**sptlc1 Serine palmitoyltransferase 1 in Danio rerio**

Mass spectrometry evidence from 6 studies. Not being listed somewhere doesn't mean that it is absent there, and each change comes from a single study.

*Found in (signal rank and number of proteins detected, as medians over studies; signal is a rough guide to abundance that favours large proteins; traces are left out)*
  embryo — #1700 of 3800 (1 study)
  PAC2 cells — #2600 of 6400 (1 study)
  liver — #2500 of 5200 (1 study)
  sperm — #2500 of 4700 (1 study)
  larval trunk — #3000 of 5700 (1 study)
  atrium — #3300 of 5300 (1 study)